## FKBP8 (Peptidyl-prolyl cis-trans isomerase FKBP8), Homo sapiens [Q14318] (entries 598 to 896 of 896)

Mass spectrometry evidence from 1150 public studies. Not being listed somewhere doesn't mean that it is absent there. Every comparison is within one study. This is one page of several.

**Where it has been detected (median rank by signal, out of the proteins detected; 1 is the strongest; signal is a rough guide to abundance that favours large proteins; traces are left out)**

* Huh1 cells — no. 2600 of 5900 (2 studies, 2500 to 2700)
* stem cell-derived cardiomyocyte aggregates — no. 2200 of 4000 (1 study)
* colon goblet cells — no. 2800 of 6800 (1 study)
* olfactory neuroepithelial cells — no. 1900 of 2900 (1 study)
* white matter — no. 2100 of 3600 (3 studies, 1600 to 2400)
* kidney — no. 2000 of 3200 (3 studies, 1700 to 2700)
* AML blasts — no. 2600 of 5800 (2 studies, 1900 to 3300)
* left ventricle myocardium — no. 1800 of 2700 (1 study)
* HSB-2 cells — no. 2000 of 3300 (1 study)
* hematopoietic stem cells — no. 2000 of 3500 (1 study)
* 3D bone model — no. 2000 of 3300 (1 study)
* tumor pericytes — no. 2600 of 5600 (1 study)
* endothelial cells — no. 2300 of 4300 (1 study)
* colon submucosa/wall — no. 1900 of 3000 (1 study)
* colon — no. 2300 of 4400 (3 studies, 2200 to 2800)
* frontal lobe — no. 1900 of 3000 (1 study)
* synovial membrane — no. 3000 of 7000 (1 study)
* WaGa cells (Homo sapiens with Merkel cell polyomavirus) — no. 2300 of 4200 (1 study)
* breast tumor — no. 2500 of 4900 (3 studies, 1700 to 2800)
* middle temporal gyrus — no. 2000 of 3200 (1 study)
* adipose tissue mast cells — no. 1900 of 3000 (1 study)
* lung adenocarcinoma cells — no. 3000 of 7100 (2 studies, 2400 to 3600)
* nasal mucosa — no. 2300 of 4000 (1 study)
* H1975 cells — no. 2000 of 3000 (1 study)
* sensorimotor cortex — no. 2000 of 3200 (1 study)
* BxPC-3 cells — no. 2100 of 3400 (1 study)
* naive pluripotent stem cells — no. 2400 of 4300 (1 study)
* KM12L4a cells — no. 2700 of 5600 (1 study)
* muscle-tendon tissue — no. 2000 of 3000 (1 study)
* skin mast cells — no. 2000 of 2900 (1 study)
* A549 cells (Homo sapiens with Influenza B virus) — no. 2700 of 5300 (1 study)
* AGS cells — no. 2700 of 5300 (3 studies, 2300 to 2800)
* NCI-H1650 cells — no. 2100 of 3300 (1 study)
* pancreas — no. 2900 of 6300 (2 studies, 2800 to 3100)
* JeKo-1 cells — no. 2700 of 5500 (1 study)
* colon mucosa — no. 2500 of 4600 (2 studies)
* HCCLM3 cells — no. 2800 of 5800 (1 study)
* kidney organoids — no. 2400 of 4200 (1 study)
* induced regulatory T cells — no. 2200 of 3500 (1 study)
* HLE-B3 cells — no. 2600 of 4600 (1 study)
* melanoma — no. 3200 of 7400 (2 studies, 3100 to 3400)
* H226 cells — no. 2100 of 3100 (1 study)
* temporal artery — no. 2500 of 4200 (1 study)
* A549-ACE2 cells (Homo sapiens with Severe acute respiratory syndrome coronavirus 2) — no. 2900 of 5700 (3 studies, 1700 to 3200)
* THP-1 macrophages (Homo sapiens with Vaccinia virus) — no. 3200 of 7200 (1 study)
* CD3+ T cells — no. 2100 of 3100 (1 study)
* teratoma — no. 2200 of 3400 (1 study)
* THP-1 cells (Homo sapiens with Mycobacterium marinum) — no. 2100 of 3100 (1 study)
* SW480 and SW620 cells — no. 2300 of 3700 (1 study)
* WPMY-1 cells — no. 2100 of 3100 (1 study)
* glioblastoma tumor — no. 2100 of 3100 (1 study)
* HT-29 cells — no. 3500 of 8300 (4 studies, 2200 to 4500)
* bronchoalveolar lavage fluid — no. 2600 of 4600 (1 study)
* OMM2.5 cells — no. 2200 of 3400 (1 study)
* anterior lens capsule — no. 2900 of 5500 (1 study)
* EBC-1 cells — no. 3300 of 7100 (1 study)
* iPSC-derived retinal pigment epithelium — no. 3400 of 7600 (1 study)
* memory T cells — no. 2900 of 5500 (1 study)
* SCC61 cells — no. 2200 of 3300 (1 study)
* ovarian carcinoma — no. 2600 of 4400 (1 study)
* MCF7-TR cells — no. 2200 of 3100 (1 study)
* NCI-H929 cells — no. 3600 of 8500 (1 study)
* jejunal enteroids — no. 3200 of 6700 (1 study)
* kidney tubules — no. 2800 of 5000 (1 study)
* blood — no. 2300 of 3400 (1 study)
* skin-derived mast cells — no. 2500 of 4100 (1 study)
* 143B cells — no. 2700 of 4500 (1 study)
* ECRF24 cells — no. 2300 of 3300 (1 study)
* tonsil — no. 2800 of 5000 (1 study)
* skin — no. 2900 of 5200 (3 studies, 2600 to 3700)
* PNT1A cells — no. 2900 of 5300 (1 study)
* MDA-MB-415 cells — no. 2600 of 4000 (1 study)
* organotypic epidermis — no. 3300 of 6700 (1 study)
* Flp-In T-REx 293 cells — no. 3700 of 8300 (1 study)
* JJN-3 cells — no. 3800 of 8400 (1 study)
* colorectal adenoma — no. 3000 of 5200 (2 studies, 2900 to 3100)
* metastatic pancreatic ductal adenocarcinoma tumor — no. 3500 of 7000 (1 study)
* jejunal enterocytes — no. 3300 of 6200 (1 study)
* skull bone marrow — no. 2800 of 4300 (1 study)
* temporal lobe — no. 2600 of 3800 (1 study)
* dental pulp stem cells — no. 2800 of 4400 (1 study)
* iPSC-derived microglia — no. 3500 of 6700 (2 studies)
* BT-474 cells — no. 3300 of 6100 (3 studies, 1900 to 3800)
* liver sinusoidal endothelial cells — no. 3500 of 6800 (1 study)
* hESC-derived organoids — no. 3600 of 7200 (1 study)
* A549-ACE2 cells (Homo sapiens with Severe acute respiratory syndrome-related coronavirus) — no. 3200 of 5700 (1 study)
* aortic valve — no. 2700 of 3800 (1 study)
* MKL-1 cells (Homo sapiens with Merkel cell polyomavirus) — no. 2700 of 3900 (1 study)
* choroid plexus organoids — no. 3500 of 6300 (1 study)
* KM12SM cells — no. 3600 of 6700 (1 study)
* mesangial cells — no. 3700 of 6800 (1 study)
* germinal vesicle oocytes — no. 3600 of 6000 (1 study)
* patient-derived tumoroids — no. 3900 of 6600 (1 study)
* pleura — no. 3700 of 5500 (1 study)
* exocrine pancreas parenchyma — no. 3800 of 5900 (1 study)
* jejunal mucosa — no. 4400 of 6400 (1 study)
* KM12C cells — no. 4500 of 6800 (1 study)

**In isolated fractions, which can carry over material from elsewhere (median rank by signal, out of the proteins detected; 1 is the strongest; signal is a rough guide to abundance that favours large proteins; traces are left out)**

* IMR-90 cells, insoluble fraction — no. 320 of 7300 (1 study)
* myoblasts, membranes — no. 220 of 3000 (1 study)
* HEK293T cells, gel filtration complex fractions — no. 220 of 1500 (1 study)
* lung adenocarcinoma cell lines, membranes — no. 270 of 2200 (1 study)
* induced pluripotent stem cells, mitochondria-enriched membranes — no. 340 of 3300 (1 study)
* HEK293T cells, SEC61b-positive ER membrane vesicles — no. 260 of 1700 (1 study)
* glioblastoma cells, mitochondria-associated membranes — no. 550 of 7500 (1 study)
* IMR-5 cells, plasma membrane — no. 440 of 4500 (1 study)
* HEK293 cells, exported nanoparticle-condensate complexes — no. 330 of 2500 (1 study)
* HEK293F cells, microsomes — no. 390 of 3500 (1 study)
* HEK293 cells, mitochondria — no. 380 of 3100 (6 studies, 260 to 600)
* MDA-MB-231 cells, membranes — no. 460 of 4300 (1 study)
* SH-SY5Y cells, mitochondria — no. 400 of 3000 (1 study)
* Kelly cells, plasma membrane — no. 440 of 3400 (1 study)
* rhabdomyosarcoma cells, membranes — no. 530 of 4500 (1 study)
* NB-EBC1 cells, plasma membrane — no. 570 of 5000 (1 study)
* iPSC-derived cardiac fibroblast matrix, decellularized extracellular matrix — no. 620 of 5700 (1 study)
* K562 cells, mitochondria insoluble fraction — no. 430 of 2700 (1 study)
* SK-N-AS cells, plasma membrane — no. 550 of 4400 (1 study)
* frontal cortex, sarkosyl-insoluble fraction — no. 390 of 2100 (1 study)
* neuroblastoma xenograft, plasma membrane — no. 560 of 4300 (1 study)
* SK-N-BE(2)-C cells, plasma membrane — no. 620 of 4900 (1 study)
* MOLM-13 cells, mitochondria — no. 400 of 2100 (1 study)
* fibroblasts, mitochondria — no. 430 of 2300 (1 study)
* HAP1 cells, mitochondria — no. 470 of 2700 (1 study)
* fibroblasts, mitochondria-enriched membranes — no. 510 of 3100 (1 study)
* NLF cells, plasma membrane — no. 600 of 4300 (1 study)
* HEK293T cells, REEP5-positive ER membrane vesicles — no. 560 of 3700 (1 study)
* fibroblasts, organelles — no. 760 of 6700 (1 study)
* NBL-S cells, plasma membrane — no. 650 of 4800 (1 study)
* N/TERT keratinocytes, cell surface — no. 500 of 2800 (1 study)
* MRC-5 cells, membranes — no. 500 of 2800 (1 study)
* NCCIT cells, membranes — no. 560 of 3400 (1 study)
* angular gyrus, sarkosyl-insoluble fraction — no. 860 of 7500 (1 study)
* fibroblasts, organelles (Homo sapiens with Murine respirovirus) — no. 820 of 6700 (1 study)
* HCT116 cells, mitochondria — no. 520 of 2700 (1 study)
* HEK293T cells, mitochondria — no. 550 of 2800 (3 studies, 430 to 630)
* K562 cells, NP-40-soluble fraction — no. 770 of 5400 (1 study)
* Caco-2 cells, membranes — no. 550 of 2600 (1 study)
* PNT2 cells, membranes — no. 610 of 3000 (1 study)
* THP-1 macrophages, lipid droplets — no. 450 of 1600 (1 study)
* NGP cells, plasma membrane — no. 860 of 5500 (1 study)
* U2OS cells, mitochondria — no. 540 of 2100 (1 study)
* SH-SY5Y cells, plasma membrane — no. 810 of 4600 (1 study)
* HEK293T cells, microsomes — no. 900 of 5600 (1 study)
* HEK293 cells, soluble fraction — no. 810 of 4300 (1 study)
* K562 cells, mitochondria soluble fraction — no. 590 of 2200 (1 study)
* U2OS cells, mitochondrial membranes — no. 810 of 3600 (1 study)
* HEK293 cells, nucleoplasm — no. 790 of 3400 (1 study)
* ARPE-19 cells, late endosomes — no. 690 of 2400 (1 study)
* retinal pigment epithelium, mitochondria-enriched fraction — no. 910 of 4100 (1 study)
* BEAS-2B cells, cytoplasm — no. 890 of 3800 (1 study)
* fibroblasts, nucleus — no. 1200 of 6600 (1 study)
* angular gyrus, Sarkosyl-soluble fraction — no. 970 of 4000 (1 study)
* foreskin fibroblasts, nucleus — no. 1000 of 4500 (1 study)
* HEK293F cells, nucleus — no. 1100 of 5100 (1 study)
* HEK293F cells, cytoplasm — no. 1200 of 5700 (1 study)
* fibroblasts, nucleus (Homo sapiens with Murine respirovirus) — no. 1400 of 6600 (1 study)
* brain white matter, myelin — no. 1200 of 4600 (1 study)
* kidney organoids, cellular fraction — no. 1100 of 4100 (1 study)
* PC-3 cells, membranes — no. 1200 of 4600 (1 study)
* U2OS cells, mitochondria-enriched membranes — no. 1100 of 3900 (1 study)
* A549 cells, early endosomes (Homo sapiens with Influenza A virus) — no. 1600 of 7400 (1 study)
* foreskin fibroblasts, cytoplasm — no. 1500 of 5900 (1 study)
* cerebral cortex, synaptoneurosomes — no. 1500 of 5400 (1 study)
* cerebral cortex, microvessels — no. 1800 of 6100 (1 study)
* A549 cells, late endosomes (Homo sapiens with Influenza A virus) — no. 2100 of 7200 (1 study)
* engineered vascular tissue, soluble extract — no. 2300 of 8100 (1 study)
* engineered vascular tissue, ECM-enriched extract (guanidine) — no. 2300 of 7800 (1 study)

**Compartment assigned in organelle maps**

* endoplasmic reticulum (UniProt gives mitochondrion) — U2OS cells, iNeurons, CFBE41o- cells
* plasma membrane (UniProt gives mitochondrion) — U2OS cells

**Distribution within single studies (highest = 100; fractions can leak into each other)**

* biliary tract cancer cell lines 100, pancreas cancer cell lines 80, central nervous system cancer cell lines 78, autonomic ganglia cancer cell lines 76, down to stomach cancer cell lines 38
* HCC70 cells 100, HCC1569 cells 95, MCF7 cells 77, BT-549 cells 72, down to SK-BR-3 cells 44
* hepatocytes 100, hepatic stellate cells 54, Kupffer cells 42, liver sinusoidal endothelial cells 17
* induced pluripotent stem cells 100, RKO cells 51, HT-29 cells 50
* SET-2 cells 100, OCI-AML5 cells 91, OCI-AML2 cells 82, MM1 cells 82, down to KG-1 cells 40
* G-361 cells 100, RPMI-7951 cells 89, A375 cells 85, SH-4 cells 72, down to SK-MEL-3 cells 46
* COR-L24 cells 100, TT cells 76, SU.86.86 cells 45, KYSE-270 cells 21
* embryonic stem cells 100, foreskin fibroblasts 54, 2102Ep cells 41
* Caco-2 cells membranes 100, PNT2 cells membranes 83, SK-BR-3 cells membranes 20
* induced pluripotent stem cells 100, iPSC-derived endothelial cells 50, HUVEC 40
* SNU-387 cells 100, PH5CH hepatocytes 52, Hep3B cells 49, SNU-182 cells 47, down to HuH-1 cells 17
* NCI-H2030 cells 100, MCF7 cells 70, K562 cells 69, Jurkat cells 68, down to BLM cells 27
* Panc 10.05 cells 100, SW1990 cells 61, HPAC cells 60, AsPC-1 cells 44, down to PANC-1 cells 29
* SNU-387 cells 100, PH5CH-LTm cells 64, PH5CM-LTb1 cells 57, PH5CH cells 52, down to HuH-1 cells 17
* GIN8 cells 100, GIN31 cells 56, astrocytes 51, GIN28 cells 50
* GIN8 cells membranes 100, GIN31 cells membranes 68, astrocytes membranes 51, GIN28 cells membranes 47
* OVSAHO cells 100, CaOV3 cells 56, A2780 cells 55, SK-OV-3 cells 50, down to JHOC-5 cells 23
* bone marrow reticulocytes 100
* BT-549 cells 100, MDA-MB-231 cells 62, MCF10A cells 24
* fractions of HEK293T cells: REEP5-positive ER membrane vesicles 100, microsomes 18, whole 11
* fractions of HEK293T cells: SEC61b-positive ER membrane vesicles 100, microsomes 37, whole 13

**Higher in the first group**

* 6 Gy irradiation (48 h) vs untreated, in PBRM1 knockout cells, in human 1BR3-hTERT immortalized fibroblasts: 1.4× (n=2)
* 22Rv1 prostate cancer cells vs benign RWPE-1 cells, both in MEM, in human 22Rv1 prostate cancer cells vs human RWPE-1 benign prostate epithelial cells: 1.8× (n=3)
* HIV-1 and SARS-CoV-2 co-infection vs mock, in primary human brain astrocytes cultured from healthy cortical tissue: 1.3× (n=3)
* EBV infection (4 days) vs uninfected, in primary B cells isolated from human peripheral blood and cultured: 1.5× (n=3)
* EBV infection (7 days) vs uninfected, in primary B cells isolated from human peripheral blood and cultured: 1.5× (n=3)
* EBV infection (14 days) vs uninfected, in primary B cells isolated from human peripheral blood and cultured: 1.6× (n=3)
* EBV infection (28 days) vs uninfected, in primary B cells isolated from human peripheral blood and cultured: 1.8× (n=3)
* BT-549 triple-negative breast cancer cells vs non-tumorigenic MCF-10A cells, in human BT-549 breast cancer cells vs human MCF-10A breast epithelial cells: 3.6× (n=9)
* 3D culture vs 2D culture, in human C3A hepatocellular carcinoma cells: 1.6× (n=3)
* Torin plus ATR inhibitor vs Torin alone, in cultured human cells (FamC set): 1.4× (n=4)
* CSC-enriched spheroids in serum-free 3D culture vs adherent parental cells in serum-containing medium, in human HCT116 colorectal cancer cells: 2.3× (n=3)
* MVO26630 (AEP inhibitor, 24 h) vs untreated, in human HEK293 cells: 1.6× (n=3)
* venetoclax-azacitidine resistant subline vs parental, in human HL-60 acute myeloid leukemia cells: 2× (n=4)
* JC polyomavirus infection (day 14) vs mock infection, in small extracellular vesicles from the supernatant of human iPSC-derived astrocytes: 2× (n=4)
* JC polyomavirus infection (day 28) vs mock infection, in small extracellular vesicles from the supernatant of human iPSC-derived astrocytes: 2.2× (n=4)
* day 7 of differentiation vs day 0 iPSCs, in human Ff-I01 iPSCs differentiated into hepatocyte-like cells in 2D culture: 1.6× (n=3)
* hepatocellular carcinoma vs intrahepatic cholangiocarcinoma on normal liver, in fresh-frozen tumour tissue from patients with liver or bile duct cancers: 2.5× (n=6)
* day 15 of differentiation vs day 0, wild type, in human LUHMES cells differentiated towards neurons in culture: 1.8× (n=3)
* co-culture with neural progenitor cells vs spheroids alone, in human MCF-7 breast cancer cells FACS-sorted from 3D spheroids: 1.3× (n=4)
* long-term estrogen-deprived (LTED) vs parental, both serum-starved and unstimulated, in human MCF7 breast cancer cells: 1.8× (n=3)
* long-term estrogen-deprived (LTED) cells in their own estrogen-free medium vs parental cells in normal medium, in human MCF7 breast cancer cells: 1.8× (n=3)
* long-term estrogen deprivation vs parental regular medium, in human MCF7 breast cancer cells: 2.2× (n=3)
* palbociclib (7 days) vs DMSO, in serum-containing medium, in human MDA-MB-231 breast cancer cells: 1.3× (n=2)
* MDA-MB-231 triple-negative breast cancer cells vs non-tumorigenic MCF-10A cells, in human MDA-MB-231 breast cancer cells vs human MCF-10A breast epithelial cells: 2.2× (n=9)
* CAF-induced MDSC vs immature dendritic cells, in monocyte-derived myeloid cells from healthy human blood donors: 1.7× (n=3)
* 5 uM brequinar (24 h) vs DMSO, in human PaTu-8988T pancreatic cancer cells: 1.4× (n=3)
* PC3 prostate cancer cells vs benign RWPE-1 cells, both in MEM, in human PC3 prostate cancer cells vs human RWPE-1 benign prostate epithelial cells: 2.1× (n=3)
* retinoic acid in 10% FBS for 6 days vs undifferentiated, in human SH-SY5Y neuroblastoma cells: 2.4× (n=3)
* retinoic acid then retinoic acid plus TPA in 10% FBS for 6 days vs undifferentiated, in human SH-SY5Y neuroblastoma cells: 1.9× (n=3)
* retinoic acid in 3% FBS for 6 days vs undifferentiated, in human SH-SY5Y neuroblastoma cells: 1.6× (n=3)
* 7 days after wounding vs 1 day after wounding, in full-thickness skin biopsies from leg wounds of healthy older adults: 1.3× (n=14)

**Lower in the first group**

* CR-1-31-B (10 nM, 36 h) vs DMSO, in human A375 melanoma cells: 2.2× (n=4)
* CR-1-31-B (10 nM, 36 h) vs DMSO, in BRAF-inhibitor-resistant human A375R melanoma cells selected with PLX4032: 2.2× (n=4)
* SARS-CoV-2 infection (24 h) vs uninfected, in human A549-ACE2 cells: 1.4× (n=2)
* LPS (24 h) vs untreated, in differentiated polarized monolayers of human ARPE-19 cells: 1.3× (n=3)
* prototypic OROV BeAn infection vs mock, in brain organoids derived from human induced pluripotent stem cells: 4.7× (n=3)
* novel reassortant OROV infection vs mock, in brain organoids derived from human induced pluripotent stem cells: 4.6× (n=3)
* SARS-CoV-2 infection (24 h) vs mock, in human Calu-3 cells: 1.6× (n=3)
* day 25 vs day 0 of differentiation, in human cerebral organoids derived from stem cells: 1.3× (n=4)
* day 43 vs day 0 of differentiation, in human cerebral organoids derived from stem cells: 1.4× (n=4)
* day 70 vs day 0 of differentiation, in human cerebral organoids derived from stem cells: 1.5× (n=4)
* day 120 vs day 0 of differentiation, in human cerebral organoids derived from stem cells: 1.6× (n=4)
* interferon gamma (600 ng/ml, 48 h) vs DMSO vehicle control, in colorectal cancer patient-derived organoid cells expanded in culture: 1.5× (n=3)
* cortical organoids (IDMA medium) vs undifferentiated iPSCs, in 10-week cortical organoids differentiated from human induced pluripotent stem cells vs human induced pluripotent stem cells (UCLiOO017-A-1 line): 1.8× (n=3)
* Plasmax vs DMEM culture medium, in human CRL-1620 brain cancer cells: quantified only in DMEM (n=3)
* Plasmax vs EMEM culture medium, in human CRL-1620 brain cancer cells: quantified only in EMEM (n=3)
* 90 days of differentiation vs undifferentiated stem cells, in human neocortex-derived neuroepithelial stem cell cultures: 2.2× (n=3)
* Barrett's esophagus vs normal esophagus, in esophageal biopsies from humans: 1.7× (n=5)
* HSV-1 infection 36 h vs 0 h, in human gingival fibroblasts cultured in vitro: 1.5× (n=3)
* cycloheximide (100 µg/ml, 24 h) vs DMSO, in human HEK293 cells: 1.3× (n=3)
* chronic heat stress 39 °C for 1 day vs 37 °C, wild type, in human HEK293T cells: 1.6× (n=3)
* vaccinia virus 18 h vs 18 h mock, in human HFFF-TERT fibroblasts: 1.3× (n=3)
* MVA infection (8 h) vs mock-infected, in human HFFF-TERT telomerase-immortalised foreskin fibroblasts: 1.4× (n=2)
* MVA infection (12 h) vs mock-infected, in human HFFF-TERT telomerase-immortalised foreskin fibroblasts: 1.6× (n=2)
* MVA infection (18 h) vs mock-infected, in human HFFF-TERT telomerase-immortalised foreskin fibroblasts: 1.9× (n=2)
* MVA infection with cytosine arabinoside (18 h) vs mock-infected, in human HFFF-TERT telomerase-immortalised foreskin fibroblasts: 1.8× (n=2)
* Zika virus infection vs mock, in empty-vector control cells, in human Huh7.5 hepatoma cells transduced with lentivirus: 1.8× (n=4)
* Ngn2-induced neurons (18 days) vs hiPSCs, in human hiPSC-derived Ngn2-induced neurons vs human hiPSCs: 2.4× (n=2)
* day 6 vs day 0 of neuronal differentiation, in H9 human embryonic stem cells differentiating into induced neurons by NGN2 induction: 1.4× (n=2)
* pro-fibrotic conditions (no bFGF, higher seeding density) vs control (bFGF), in decellularized extracellular matrix deposited by iPSC-derived cardiac fibroblasts: 2.6× (n=3)
* day 60 vs day 5 of maturation, wild type, in human iPSC-derived cardiomyocytes: 1.7× (n=3)
* iPSC-derived endothelial cells (day 21) vs undifferentiated iPSCs, in human iPSC-derived endothelial cells vs human induced pluripotent stem cells: 2× (n=3)
* day 17 of differentiation vs day 0, in human induced pluripotent stem cells differentiated into keratinocytes in culture: 1.8× (n=5)
* day 14 of neuronal differentiation vs undifferentiated iPSCs, in human KOLF2.1J iPSCs differentiated into neurons in culture: 1.6× (n=5)
* day 21 of neuronal differentiation vs undifferentiated iPSCs, in human KOLF2.1J iPSCs differentiated into neurons in culture: 1.6× (n=5)
* day 28 of neuronal differentiation vs undifferentiated iPSCs, in human KOLF2.1J iPSCs differentiated into neurons in culture: 2.1× (n=5)
* differentiation day 1 (24 h) vs proliferating myoblasts (day -1), in immortalized human KM155C25 skeletal muscle satellite cells: 1.3× (n=3)
* compound T (48 h) vs DMSO, in human LNCaP cells: 1.7× (n=3)
* CL1-5 cell line vs CL1-0 cell line, in membrane proteins from human lung adenocarcinoma cell lines: 3.1× (n=3)
* STARD7 shRNA knockdown vs control shRNA, in human MCF7 breast cancer cells: 2.3× (n=3)
* Melbourne Medium vs conventional DMEM, both in 2D culture, in human MDA-MB-231 breast cancer cells: 1.6× (n=4)
* formalin-fixed paraffin-embedded vs fresh frozen preservation, in WHO grade I meningioma tumour tissue from patients: 1.9× (n=8)
* M1 polarization (LPS + IFN-gamma) vs M2 polarization (IL-4 + IL-13), in in vitro polarized macrophages derived from blood monocytes of healthy donors: 1.7× (n=3)
* day 10 vs day 1 of differentiation, with IGF1, in primary human myotubes differentiated in culture from skeletal muscle myoblasts in serum-free medium: 2.2× (n=4)
* day 120 vs day 40 in hSYN1::dTomato+ neurons, in hSYN1::dTomato-positive cells FACS-sorted from telencephalic organoids grown from human H9 dual reporter stem cells: 1.4× (n=3)
* doxycycline-induced CDS2 knockout vs DMSO vehicle, in human OMM2.5 uveal melanoma cells expressing Cas9 with a doxycycline-inducible CDS2 sgRNA: 1.7× (n=3)
* day 59 duct-like organoids vs day 13 pancreatic progenitors, in pancreatic cells differentiated in vitro from human embryonic stem cell line HUES8: 1.6× (n=3)
* 5 uM brequinar (7 days) vs DMSO, in human PaTu-8902 pancreatic cancer cells: 1.7× (n=3)
* PDIA1 knockdown vs scrambled control, in human prostate cancer cells: 2.6× (n=5)
* FT671 vs DMSO, undifferentiated, in human SH-SY5Y neuroblastoma cells: 2.2× (n=3)
* MVA infection (12 h) vs mock-infected (12 h), in PMA-differentiated human THP-1 macrophages: 1.3× (n=2)
* MVA infection with cytosine arabinoside (12 h) vs mock-infected (12 h), in PMA-differentiated human THP-1 macrophages: 1.3× (n=2)
* H2O2 (60 min) vs untreated, in chromatin fraction of human U2OS cells: 1.7× (n=4)
* DON plus prostratin vs untreated, in human U937 promonocytic cells: 1.4× (n=3)

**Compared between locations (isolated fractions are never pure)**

* immune-enriched vs tumor-enriched cellular neighborhood, in archival FFPE triple-negative breast cancer tissue, laser-microdissected cellular neighborhoods: 1.7× lower (n=4)
* nucleus vs cytosol, resting cells, in Homo sapiens CD4+ T cells: 8.2× higher (n=3)
* membrane/organelle fraction vs cytosol, resting cells, in Homo sapiens CD4+ T cells: 7.4× higher (n=3)
* isolated cerebral vessels vs bulk cortical tissue, in cortical brain tissue of healthy adult humans: 2.9× higher (n=4)
* embryonic stem cells vs foreskin fibroblasts, in Homo sapiens: 1.9× higher (n=3)
* nuclear vs cytoplasmic fraction, mock-infected, in Homo sapiens foreskin fibroblasts: 1.9× higher (n=3)
* plasma membrane vs crude membrane in hCMEC/D3 cells, in Homo sapiens hCMEC/D3 cells: 1.6× lower (n=3)
* HCT116 vs HCT15 cells, both with BSA vehicle, in Homo sapiens: 2.1× lower (n=6)
* microsomes vs cell lysate, in human HEK293T cells expressing cleavable epitope-tagged REEP5: 1.5× higher (n=3)
* microsomes vs cell lysate, in human HEK293T cells expressing cleavable epitope-tagged SEC61b: 2.7× higher (n=3)
* HepG2 cells vs PH5CH hepatocytes, in Homo sapiens: 2× lower (n=3)
* HT-29 cells vs iPSCs, in Homo sapiens: 1.9× lower (n=3)
* HUVECs vs iPSCs, in Homo sapiens: 2.4× lower (n=3)
* neurites vs somata, wild-type ZNF804A, in Homo sapiens iPSC-derived cortical neurons: 1.5× lower (n=5)
* KURAMOCHI vs OVSAHO cells, in Homo sapiens: 2.8× lower (n=6)
* KURAMOCHI vs CAOV3 cells, in Homo sapiens: 1.6× lower (n=6)
* CD44-negative GLAST-negative oligodendrocyte-like cells vs CD44-positive GLAST-positive astrocyte-like cells, in sorted cells of the IDH1-mutant astrocytoma-derived line LGG275 after growth factor withdrawal: 1.6× lower (n=3)
* liver sinusoidal endothelial cells vs hepatocytes, in Homo sapiens: 5.8× lower (n=3)
* MoVes vs small EVs, in extracellular vesicles from human MDA-MB-231 breast cancer cells: 2.8× higher (n=3)
* PC3 vs 22RV1 cells, both vehicle controls in full medium, in Homo sapiens: 3.5× higher (n=2)
* RKO cells vs iPSCs, in Homo sapiens: 1.9× lower (n=3)

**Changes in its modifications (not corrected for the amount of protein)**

* S296 phosphorylation (Q14318): 30 min anti-IgM stimulation vs unstimulated, both with DMSO solvent, in human BL-2 Burkitt lymphoma cells: 1.6× higher (n=2)
* S296 phosphorylation (Q14318): 10% serum (10 min) vs untreated, in human HaCaT cells: 23× higher (n=4)
* S296 phosphorylation (Q14318): glucagon vs vehicle, in human hepatocellular carcinoma cells, phosphopeptide-enriched: quantified only in glucagon (n=4)
* S296 phosphorylation (Q14318): okadaic acid vs untreated, in human retinal pigment epithelial cells: 2× higher (n=3)
* S358 phosphorylation (Q14318): okadaic acid vs untreated, in human retinal pigment epithelial cells: 1.3× higher (n=3)